**Arabidopsis thaliana F16A14.15 (At1g13940)**

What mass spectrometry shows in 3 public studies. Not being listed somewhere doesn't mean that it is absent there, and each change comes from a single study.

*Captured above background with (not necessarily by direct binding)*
- streptavidin pull-downs from Arabidopsis thaliana seedlings expressing RGA-TurboID vs streptavidin pull-downs from Arabidopsis thaliana seedlings expressing GFP-TurboID; RGA-TurboID pull-down vs GFP-TurboID control: 2.8× (n=3)
- biotin-labelled streptavidin pull-downs from transgenic Arabidopsis thaliana seedlings expressing nuclear TurboID-YFP; histone H2B-TurboID pull-down vs nuclear TurboID-YFP control: 5.2× (n=3)
- GFP-trap pull-downs from nuclei of Arabidopsis thaliana shoot tissue; CHR4 pull-down vs YFP alone: 10× (n=3)